Title: DMTN (Dematin actin binding protein), Cavia porcellus

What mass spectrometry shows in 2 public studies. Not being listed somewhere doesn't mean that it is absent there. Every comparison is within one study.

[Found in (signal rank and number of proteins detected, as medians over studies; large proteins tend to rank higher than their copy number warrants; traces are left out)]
- retina  rank 3100 of 6600 (1 study)
- sclera  rank 4100 of 6100 (1 study)
- choroid  rank 4500 of 6700 (1 study)

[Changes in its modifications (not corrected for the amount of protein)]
- S304 phosphorylation (XP_023417236.1): left ventricle free wall of guinea pig hearts | aortic constriction plus isoproterenol heart failure vs sham control | 1.3x lower (n=4)